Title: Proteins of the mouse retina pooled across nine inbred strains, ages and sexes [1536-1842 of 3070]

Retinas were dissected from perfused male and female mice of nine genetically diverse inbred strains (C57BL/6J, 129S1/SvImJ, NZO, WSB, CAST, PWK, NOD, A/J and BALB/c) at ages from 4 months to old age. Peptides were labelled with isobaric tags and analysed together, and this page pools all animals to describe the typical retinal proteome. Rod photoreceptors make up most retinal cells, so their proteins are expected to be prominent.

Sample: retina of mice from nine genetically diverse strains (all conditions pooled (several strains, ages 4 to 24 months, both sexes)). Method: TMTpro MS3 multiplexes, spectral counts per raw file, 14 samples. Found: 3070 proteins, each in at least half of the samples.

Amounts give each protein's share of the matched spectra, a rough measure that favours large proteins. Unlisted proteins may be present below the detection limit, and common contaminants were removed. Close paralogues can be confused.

Rabggta (Geranylgeranyl transferase type-2 subunit alpha): 0.016%, detected in 13 of 14; Parp1 (Poly [ADP-ribose] polymerase 1): 0.016%; Scg2 (Secretogranin-2): 0.016%; Arfgap2 (ADP-ribosylation factor GTPase-activating protein 2): 0.016%; Tuba1a (Tubulin alpha-1A chain): 0.016%; Ahnak2 (AHNAK nucleoprotein 2): 0.016%; Supt16h (FACT complex subunit SPT16): 0.016%, detected in 13 of 14; Ttc8 (Tetratricopeptide repeat protein 8): 0.016%; Mtx1 (Metaxin-1): 0.016%; Gsr (Glutathione reductase, mitochondrial): 0.016%; H2ac4 (Histone H2A type 1-B): 0.016%; Cad (Multifunctional protein CAD): 0.016%; Pde6c (Cone cGMP-specific 3',5'-cyclic phosphodiesterase subunit alpha'): 0.016%; Gpnmb (Transmembrane glycoprotein NMB): 0.016%, detected in 13 of 14; Fntb (Protein farnesyltransferase subunit beta): 0.016%; Cyp2d22 (Cytochrome P450): 0.016%; Npl (N-acetylneuraminate lyase): 0.016%; Ank3 (Ankyrin-3): 0.016%; Tmod2 (Tropomodulin-2): 0.016%; Cep250 (Centrosome-associated protein CEP250): 0.016%; Septin9 (Septin-9): 0.016%; Atp6ap1 (V-type proton ATPase subunit S1): 0.016%; Opn1mw (Medium-wave-sensitive opsin 1): 0.016%; Srsf10 (Serine/arginine-rich splicing factor 10): 0.016%; Srp54 (Signal recognition particle subunit SRP54): 0.016%; Ndufa11 (NADH dehydrogenase [ubiquinone] 1 alpha subcomplex subunit 11): 0.016%.
Arf5 (ADP-ribosylation factor 5): 0.016%; Ndk3 (Nucleoside diphosphate kinase): 0.016%; Mpp1 (55 kDa erythrocyte membrane protein): 0.016%, detected in 13 of 14; Trappc3 (Trafficking protein particle complex subunit 3): 0.016%; Pex5l (PEX5-related protein): 0.016%; Atp5f1d (ATP synthase F(1) complex subunit delta, mitochondrial): 0.016%; Cul4b (Cullin-4B): 0.016%; Glmn (Glomulin): 0.016%; Ppp1cb (Serine/threonine-protein phosphatase PP1-beta catalytic subunit): 0.016%; Arglu1 (Arginine and glutamate-rich protein 1): 0.016%; Acadsb (Short/branched chain specific acyl-CoA dehydrogenase, mitochondrial): 0.016%; Ndufb9 (NADH dehydrogenase [ubiquinone] 1 beta subcomplex subunit 9): 0.016%; Bcr (Breakpoint cluster region protein): 0.016%; Galk2 (N-acetylgalactosamine kinase): 0.016%; Septin4 (Septin-4): 0.016%; Ddx23 (Probable ATP-dependent RNA helicase DDX23): 0.016%, detected in 13 of 14; Twf1 (Twinfilin-1): 0.016%; Nans (N-acetylneuraminate-9-phosphate synthase): 0.016%; Atp5mk (ATP synthase F(0) complex subunit k, mitochondrial): 0.016%; Chmp5 (Charged multivesicular body protein 5): 0.016%; Srrm1 (Serine/arginine repetitive matrix protein 1): 0.016%; Eif1 (Eukaryotic translation initiation factor 1): 0.015%; Lonp1 (Lon protease homolog, mitochondrial): 0.015%; Sbf1 (Myotubularin-related protein 5): 0.015%; H2bc4 (Histone H2B type 1-C/E/G): 0.015%; Plpp3 (Phospholipid phosphatase 3): 0.015%.
Cul1 (Cullin-1): 0.015%; Slc25a20 (Mitochondrial carnitine/acylcarnitine carrier protein): 0.015%; Igsf8 (Immunoglobulin superfamily member 8): 0.015%; Ppm1h (Protein phosphatase 1H): 0.015%; Rab5b (Ras-related protein Rab-5B): 0.015%; Cfdp1 (Craniofacial development protein 1): 0.015%; Abhd16a (Phosphatidylserine lipase ABHD16A): 0.015%; Dkc1 (H/ACA ribonucleoprotein complex subunit DKC1): 0.015%; Ergic1 (Endoplasmic reticulum-Golgi intermediate compartment protein 1): 0.015%; Myo1b (Unconventional myosin-Ib): 0.015%; Scrn2 (Secernin-2): 0.015%; Afg3l2 (Mitochondrial inner membrane m-AAA protease component AFG3L2): 0.015%; Cpsf6 (Cleavage and polyadenylation specificity factor subunit 6): 0.015%; Grm2 (Metabotropic glutamate receptor 2): 0.015%; Pithd1 (PITH domain-containing protein 1): 0.015%; Mest (Mesoderm-specific transcript protein): 0.015%; Ppif (Peptidyl-prolyl cis-trans isomerase F, mitochondrial): 0.015%; Dnajc13 (DnaJ heat shock protein family (Hsp40) member C13): 0.015%, detected in 13 of 14; Rps21 (Small ribosomal subunit protein eS21): 0.015%; Dclk2 (Serine/threonine-protein kinase DCLK2): 0.015%; Ndufb7 (NADH dehydrogenase [ubiquinone] 1 beta subcomplex subunit 7): 0.015%; Kyat1 (Kynurenine--oxoglutarate transaminase 1): 0.015%; Igsf21 (Immunoglobulin superfamily member 21): 0.015%; Scamp5 (Secretory carrier-associated membrane protein 5): 0.015%; Anp32b (Acidic leucine-rich nuclear phosphoprotein 32 family member B): 0.015%; Ndufb3 (NADH dehydrogenase [ubiquinone] 1 beta subcomplex subunit 3): 0.015%.
Ppm1g (Protein phosphatase 1G): 0.015%; Fam162a (Protein FAM162A): 0.015%; Anxa4 (Annexin A4): 0.015%; Ppm1e (Protein phosphatase 1E): 0.015%; Rps29 (Small ribosomal subunit protein uS14): 0.015%; Praf2 (PRA1 family protein 2): 0.015%; Tomm40 (Mitochondrial import receptor subunit TOM40 homolog): 0.015%, detected in 13 of 14; Eif4g3 (Eukaryotic translation initiation factor 4 gamma 3): 0.015%; Dusp3 (Dual specificity protein phosphatase 3): 0.015%; Nin (Ninein): 0.015%; Adnp (Activity-dependent neuroprotector homeobox protein): 0.014%; Snrpe (Small nuclear ribonucleoprotein E): 0.014%; Gpr37 (Prosaposin receptor GPR37): 0.014%; Acot13 (Acyl-coenzyme A thioesterase 13): 0.014%; Arvcf (Splicing regulator ARVCF): 0.014%; Capza1 (F-actin-capping protein subunit alpha-1): 0.014%; Nxt2 (NTF2-related export protein 2): 0.014%; Polr2e (DNA-directed RNA polymerases I, II, and III subunit RPABC1): 0.014%; Impdh2 (Inosine-5'-monophosphate dehydrogenase 2): 0.014%; Tnfaip3 (Tumor necrosis factor alpha-induced protein 3): 0.014%; Dnmt1 (DNA (cytosine-5)-methyltransferase 1): 0.014%; Htra2 (Serine protease HTRA2, mitochondrial): 0.014%, detected in 13 of 14; Prpf38b (Pre-mRNA-splicing factor 38B): 0.014%; Ist1 (IST1 homolog): 0.014%; Ik (Protein Red): 0.014%; Emc1 (ER membrane protein complex subunit 1): 0.014%.
Cops3 (COP9 signalosome complex subunit 3): 0.014%; Gpd1l (Glycerol-3-phosphate dehydrogenase 1-like protein): 0.014%; Aimp2 (Aminoacyl tRNA synthase complex-interacting multifunctional protein 2): 0.014%; Ak2 (Adenylate kinase 2, mitochondrial): 0.014%; Pcp4l1 (Purkinje cell protein 4-like protein 1): 0.014%; Lsm5 (U6 snRNA-associated Sm-like protein LSm5): 0.014%, detected in 13 of 14; Cadm3 (Cell adhesion molecule 3): 0.014%; Rap1gap (Rap1 GTPase-activating protein 1): 0.014%; Chchd6 (MICOS complex subunit Mic25): 0.014%; Wfs1 (Wolframin): 0.014%, detected in 13 of 14; Plcd1 (1-phosphatidylinositol 4,5-bisphosphate phosphodiesterase delta-1): 0.014%; Pepd (Xaa-Pro dipeptidase): 0.014%; Cope (Coatomer subunit epsilon): 0.014%; Armc10 (Armadillo repeat-containing protein 10): 0.014%, detected in 12 of 14; Eef1d (Elongation factor 1-delta): 0.014%; Rac1 (Ras-related C3 botulinum toxin substrate 1): 0.014%; Cmtm4 (CKLF-like MARVEL transmembrane domain-containing protein 4): 0.014%; Tprkb (EKC/KEOPS complex subunit Tprkb): 0.014%; Dpp6 (A-type potassium channel modulatory protein DPP6): 0.014%; Itsn1 (Intersectin-1): 0.014%; Pdlim5 (PDZ and LIM domain protein 5): 0.014%; Mmab (Corrinoid adenosyltransferase MMAB): 0.014%; Msh2 (DNA mismatch repair protein Msh2): 0.014%, detected in 13 of 14; Gabra1 (Gamma-aminobutyric acid receptor subunit alpha-1): 0.014%; Pde6g (Retinal rod rhodopsin-sensitive cGMP 3',5'-cyclic phosphodiesterase subunit gamma): 0.014%; Ppp1ca (Serine/threonine-protein phosphatase PP1-alpha catalytic subunit): 0.014%.
Stt3b (Dolichyl-diphosphooligosaccharide--protein glycosyltransferase subunit STT3B): 0.014%; Wrnip1 (ATPase WRNIP1): 0.014%; Acy1 (Aminoacylase-1): 0.014%; Arpc5l (Actin-related protein 2/3 complex subunit 5-like protein): 0.014%; Khdrbs3 (KH domain-containing, RNA-binding, signal transduction-associated protein 3): 0.014%; Trappc11 (Trafficking protein particle complex subunit 11): 0.014%; Bcl2l13 (Bcl-2-like protein 13): 0.014%; Rab21 (Ras-related protein Rab-21): 0.014%; Ubl4a (Ubiquitin-like protein 4A): 0.014%; Ndrg1 (Protein NDRG1): 0.014%; Dnm2 (Dynamin-2): 0.014%; Gpx1 (Glutathione peroxidase 1): 0.014%; Dync2h1 (Cytoplasmic dynein 2 heavy chain 1): 0.014%; H2bu2 (H2B.U histone 2): 0.014%; Acadl (Long-chain specific acyl-CoA dehydrogenase, mitochondrial): 0.014%; Gss (Glutathione synthetase): 0.014%; Gfus (GDP-L-fucose synthase): 0.014%, detected in 13 of 14; Pigs (GPI-anchor transamidase component PIGS): 0.014%; Clasp1 (CLIP-associating protein 1): 0.014%; Sh3bgrl3 (SH3 domain-binding glutamic acid-rich-like protein 3): 0.014%; Gsto1 (Glutathione S-transferase omega-1): 0.014%; Cd47 (Leukocyte surface antigen CD47): 0.014%; Ube2k (Ubiquitin-conjugating enzyme E2 K): 0.014%; Sbds (Ribosome maturation protein SBDS): 0.014%; Pcmtd2 (Protein-L-isoaspartate O-methyltransferase domain-containing protein 2): 0.014%; Efhd2 (EF-hand domain-containing protein D2): 0.014%.
Slc6a6 (Sodium- and chloride-dependent taurine transporter): 0.014%; Syne2 (Nesprin-2): 0.014%; Fyco1 (FYVE and coiled-coil domain-containing protein 1): 0.014%; Qrich1 (Transcriptional regulator QRICH1): 0.014%; Zfr (Zinc finger RNA-binding protein): 0.014%; Tmem33 (Transmembrane protein 33): 0.014%; Emc4 (ER membrane protein complex subunit 4): 0.014%; Son (Protein SON): 0.014%; Rheb (GTP-binding protein Rheb): 0.014%, detected in 13 of 14; Ncald (Neurocalcin-delta): 0.013%; Pon1 (Serum paraoxonase/arylesterase 1): 0.013%; Csnk1a1 (Casein kinase I isoform alpha): 0.013%; Psme3 (Proteasome activator complex subunit 3): 0.013%; Erh (Enhancer of rudimentary homolog): 0.013%; Osbpl8 (Oxysterol-binding protein-related protein 8): 0.013%; Snu13 (NHP2-like protein 1): 0.013%; Sf3a2 (Splicing factor 3A subunit 2): 0.013%; Ago1 (Protein argonaute-1): 0.013%, detected in 13 of 14; Fech (Ferrochelatase, mitochondrial): 0.013%; Gtpbp4 (GTP-binding protein 4): 0.013%; Usp10 (Ubiquitin carboxyl-terminal hydrolase 10): 0.013%; Dhrs4 (Dehydrogenase/reductase SDR family member 4): 0.013%, detected in 12 of 14; Arhgap26 (Rho GTPase-activating protein 26): 0.013%; Rcc1 (Regulator of chromosome condensation): 0.013%; Bag6 (Large proline-rich protein BAG6): 0.013%; Ampd2 (AMP deaminase 2): 0.013%.
Faah (Fatty-acid amide hydrolase 1): 0.013%; Pcbd1 (Pterin-4-alpha-carbinolamine dehydratase): 0.013%; Cdk11b (Cyclin-dependent kinase 11B): 0.013%; Cyb5a (Cytochrome b5): 0.013%; Srm (Spermidine synthase): 0.013%; Sncg (Gamma-synuclein): 0.013%; Aldh3a2 (Aldehyde dehydrogenase family 3 member A2): 0.013%; Uqcr10 (Cytochrome b-c1 complex subunit 9): 0.013%; Ncln (BOS complex subunit NCLN): 0.013%; Hbb-b1 (Hemoglobin subunit beta-1): 0.013%; H3c1 (Histone H3.1): 0.013%; Elac2 (Zinc phosphodiesterase ELAC protein 2): 0.013%; Map2k4 (Dual specificity mitogen-activated protein kinase kinase 4): 0.013%; Smarca4 (SWI/SNF-related matrix-associated actin-dependent regulator of chromatin subfamily A member 4): 0.013%; Glrx3 (Glutaredoxin-3): 0.013%, detected in 13 of 14; Naa15 (N-alpha-acetyltransferase 15, NatA auxiliary subunit): 0.013%; Banf1 (Barrier-to-autointegration factor): 0.013%; Fbxo22 (F-box only protein 22): 0.013%; Dnajb1 (DnaJ homolog subfamily B member 1): 0.013%; Trappc4 (Trafficking protein particle complex subunit 4): 0.013%; Nmral1 (NmrA-like family domain-containing protein 1): 0.013%; Srsf11 (Serine and arginine-rich splicing factor 11): 0.013%; Vps29 (Vacuolar protein sorting-associated protein 29): 0.013%; Wdfy1 (WD repeat and FYVE domain-containing protein 1): 0.013%; Xpo7 (Exportin-7): 0.013%; Phip (PH-interacting protein): 0.013%, detected in 13 of 14.
Dpm1 (Dolichol-phosphate mannosyltransferase subunit 1): 0.013%; Dis3 (Exosome complex exonuclease RRP44): 0.013%; Kbtbd11 (Kelch repeat and BTB domain-containing protein 11): 0.013%, detected in 13 of 14; Scly (Selenocysteine lyase): 0.012%; Nop16 (Nucleolar protein 16): 0.012%; Znf638 (Zinc finger protein 638): 0.012%; Ndufb11 (NADH dehydrogenase [ubiquinone] 1 beta subcomplex subunit 11, mitochondrial): 0.012%; Gclc (Glutamate--cysteine ligase catalytic subunit): 0.012%, detected in 13 of 14; Edc4 (Enhancer of mRNA-decapping protein 4): 0.012%; Eif3m (Eukaryotic translation initiation factor 3 subunit M): 0.012%; Mtpn (Myotrophin): 0.012%; Fry (Protein furry homolog): 0.012%; Pcif1 (mRNA (2'-O-methyladenosine-N(6)-)-methyltransferase): 0.012%; Tbc1d10b (TBC1 domain family member 10B): 0.012%; Vma22 (Vacuolar ATPase assembly protein VMA22): 0.012%, detected in 13 of 14; Isoc1 (Isochorismatase domain-containing protein 1): 0.012%; Ufl1 (E3 UFM1-protein ligase 1): 0.012%, detected in 13 of 14; Arfgap1 (ADP-ribosylation factor GTPase-activating protein 1): 0.012%; Armt1 (Damage-control phosphatase ARMT1): 0.012%, detected in 13 of 14; Nipsnap3b (Protein NipSnap homolog 3B): 0.012%, detected in 13 of 14; Rraga (Ras-related GTP-binding protein A): 0.012%, detected in 13 of 14; Ube2d2 (Ubiquitin-conjugating enzyme E2 D2): 0.012%; B3galt6 (Beta-1,3-galactosyltransferase 6): 0.012%; Cisd3 (CDGSH iron-sulfur domain-containing protein 3, mitochondrial): 0.012%; Ecpas (Proteasome adapter and scaffold protein ECM29): 0.012%; Eif4h (Eukaryotic translation initiation factor 4H): 0.012%.
Txn2 (Thioredoxin, mitochondrial): 0.012%; Aarsd1 (Alanyl-tRNA editing protein Aarsd1): 0.012%, detected in 13 of 14; Hmgb3 (High mobility group protein B3): 0.012%, detected in 13 of 14; Plpbp (Pyridoxal phosphate homeostasis protein): 0.012%, detected in 13 of 14; Sf3b6 (Splicing factor 3B subunit 6): 0.012%; Fscn2 (Fascin-2): 0.012%; H1f10 (H1.10 linker histone): 0.012%; Akap17a (A-kinase anchoring protein 17A): 0.012%; Clptm1 (Putative lipid scramblase CLPTM1): 0.012%, detected in 13 of 14; Gpd2 (Glycerol-3-phosphate dehydrogenase, mitochondrial): 0.012%; Mb (Myoglobin): 0.012%, detected in 13 of 14; Ctnnd1 (Catenin delta-1): 0.012%; Mydgf (Myeloid-derived growth factor): 0.012%, detected in 12 of 14; Trim2 (Tripartite motif-containing protein 2): 0.012%; Bbs5 (BBSome complex member BBS5): 0.012%; Rdh11 (Retinol dehydrogenase 11): 0.012%; Gtf3c1 (General transcription factor 3C polypeptide 1): 0.012%, detected in 13 of 14; Lama2 (Laminin subunit alpha-2): 0.012%; Fkbp2 (Peptidyl-prolyl cis-trans isomerase FKBP2): 0.012%; Arl1 (ADP-ribosylation factor-like protein 1): 0.012%; Hdhd3 (Haloacid dehalogenase-like hydrolase domain-containing protein 3): 0.012%; Adrm1 (Proteasomal ubiquitin receptor ADRM1): 0.012%; Pabpn1 (Polyadenylate-binding protein 2): 0.012%; Snrpf (Small nuclear ribonucleoprotein F): 0.012%; Ubxn1 (UBX domain-containing protein 1): 0.012%; Gng7 (Guanine nucleotide-binding protein G(I)/G(S)/G(O) subunit gamma-7): 0.012%.
Pnkp (Bifunctional polynucleotide phosphatase/kinase): 0.012%; Vkorc1l1 (Vitamin K epoxide reductase complex subunit 1-like protein 1): 0.012%; Asap1 (Arf-GAP with SH3 domain, ANK repeat and PH domain-containing protein 1): 0.012%, detected in 13 of 14; Ppp3r1 (Calcineurin subunit B type 1): 0.012%, detected in 13 of 14; Ppfia2 (Liprin-alpha-2): 0.012%; Vps25 (Vacuolar protein-sorting-associated protein 25): 0.012%; Apob (Apolipoprotein B-100): 0.012%; Lsm8 (U6 snRNA-associated Sm-like protein LSm8): 0.012%; Agfg2 (Arf-GAP domain and FG repeat-containing protein 2): 0.012%; Fkbp1a (Peptidyl-prolyl cis-trans isomerase FKBP1A): 0.012%; Atp1a2 (Sodium/potassium-transporting ATPase subunit alpha-2): 0.012%; Cbr4 (3-oxoacyl-[acyl-carrier-protein] reductase): 0.012%; Vrk1 (Serine/threonine-protein kinase VRK1): 0.012%; Atxn2l (Ataxin-2-like protein): 0.012%; Nup62 (Nuclear pore glycoprotein p62): 0.012%; Zfp37 (Zinc finger protein 37): 0.012%; Agl (Glycogen debranching enzyme): 0.012%, detected in 13 of 14; Tlcd3b (Ceramide synthase): 0.012%; G3bp1 (Ras GTPase-activating protein-binding protein 1): 0.012%; Ptges2 (Prostaglandin E synthase 2): 0.012%, detected in 13 of 14; Mtnd4 (NADH-ubiquinone oxidoreductase chain 4): 0.012%; Chchd2 (Coiled-coil-helix-coiled-coil-helix domain-containing protein 2): 0.012%; Itgav (Integrin alpha-V): 0.012%; Gtf2f2 (General transcription factor IIF subunit 2): 0.012%; Mlf2 (Myeloid leukemia factor 2): 0.012%; Stat5b (Signal transducer and activator of transcription 5B): 0.012%.
Cdc73 (Parafibromin): 0.012%, detected in 13 of 14; Sec61b (Protein transport protein Sec61 subunit beta): 0.012%, detected in 13 of 14; Apoe (Apolipoprotein E): 0.012%; Cntfr (Ciliary neurotrophic factor receptor subunit alpha): 0.012%; Dhdh (Trans-1,2-dihydrobenzene-1,2-diol dehydrogenase): 0.012%; Crot (Peroxisomal carnitine O-octanoyltransferase): 0.012%; Eif3k (Eukaryotic translation initiation factor 3 subunit K): 0.012%, detected in 13 of 14; Cd44 (CD44 antigen): 0.012%; Ehd1 (EH domain-containing protein 1): 0.012%; Pmpca (Mitochondrial-processing peptidase subunit alpha): 0.012%; Sin3a (Paired amphipathic helix protein Sin3a): 0.012%; Hspa14 (Heat shock 70 kDa protein 14): 0.012%; Heatr3 (HEAT repeat-containing protein 3): 0.012%; Actr10 (Actin-related protein 10): 0.012%; Mpdu1 (Mannose-P-dolichol utilization defect 1 protein): 0.012%; Fto (Alpha-ketoglutarate-dependent dioxygenase FTO): 0.012%; Rab8b (Ras-related protein Rab-8B): 0.012%, detected in 13 of 14; Cst3 (Cystatin-C): 0.012%, detected in 12 of 14; Cspg5 (Chondroitin sulfate proteoglycan 5): 0.012%; Ephb2 (Ephrin type-B receptor 2): 0.012%; Mef2d (Myocyte-specific enhancer factor 2D): 0.011%.